Title: magu-3 (MAGUK family) in Caenorhabditis elegans

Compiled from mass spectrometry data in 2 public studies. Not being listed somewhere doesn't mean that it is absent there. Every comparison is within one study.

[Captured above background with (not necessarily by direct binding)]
- DAF-16::TurboID pull-down vs control line pull-down, wild-type background — streptavidin pull-downs of biotinylated proteins from whole Caenorhabditis elegans animals — quantified only in DAF-16 wild type (n=3)
- DAF-16::TurboID pull-down in daf-2(e1370) vs control line pull-down — streptavidin pull-downs of biotinylated proteins from whole Caenorhabditis elegans animals — quantified only in DAF-16 daf-2 (n=3)
- UFD-3 TurboID pull-down vs no TurboID control — streptavidin pull-downs from Caenorhabditis elegans worms — quantified only in UFD-3 TurboID (n=3)